## Chlorocebus sabaeus UEVLD, UEV and lactate/malate dehyrogenase domains

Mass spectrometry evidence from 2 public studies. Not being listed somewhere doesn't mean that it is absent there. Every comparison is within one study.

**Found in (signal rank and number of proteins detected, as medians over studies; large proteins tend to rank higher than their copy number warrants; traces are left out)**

- COS-7 cells  rank 4200 of 7900 (1 study)
- Vero E6 cells (Chlorocebus sabaeus with Severe acute respiratory syndrome coronavirus 2)  rank 3900 of 6100 (1 study)
- Vero E6 cells  rank 3900 of 6100 (1 study)